== Pseudomonas aeruginosa PA14_33160 (Uncharacterized protein PA14_33160) ==

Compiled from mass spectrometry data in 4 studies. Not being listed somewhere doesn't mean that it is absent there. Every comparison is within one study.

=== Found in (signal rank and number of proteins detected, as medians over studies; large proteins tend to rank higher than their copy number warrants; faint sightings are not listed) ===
pellicle biofilm	#610 of 1800 (1 study)

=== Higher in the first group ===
10 µM calprotectin vs untreated — Pseudomonas aeruginosa PA14 cells grown in metal-replete chemically defined medium — 1.6x (n=5)
6 h vs 1 h of growth — Pseudomonas aeruginosa PA14 liquid cultures — 4.2x (n=4)

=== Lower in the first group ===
24 h carbon starvation (after nitrogen starvation) vs 48 h nitrogen starvation — Pseudomonas aeruginosa UCBPP-PA14 cells in MOPS minimal medium — 4.4x (n=4)
nutrient-replete growth vs 48 h nitrogen starvation — Pseudomonas aeruginosa UCBPP-PA14 cells in MOPS minimal medium — 31x (n=4)
3 h vs 1 h of growth — Pseudomonas aeruginosa PA14 liquid cultures — 2.3x (n=4)